**cimA, (R)-citramalate synthase, Streptomyces coelicolor [O86511]**

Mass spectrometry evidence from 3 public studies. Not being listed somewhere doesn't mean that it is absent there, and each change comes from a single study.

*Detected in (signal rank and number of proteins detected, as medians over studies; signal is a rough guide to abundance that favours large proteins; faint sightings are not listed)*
• cultured cells  #930 of 1700 (2 studies, 840 to 1000)

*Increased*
• Streptomyces coelicolor colonies grown on SFM agar | strain 8H1B vs wild type | 1.6-fold (n=3)
• Streptomyces coelicolor colonies grown on SFM agar | strain 9H1B vs wild type | 1.5-fold (n=3)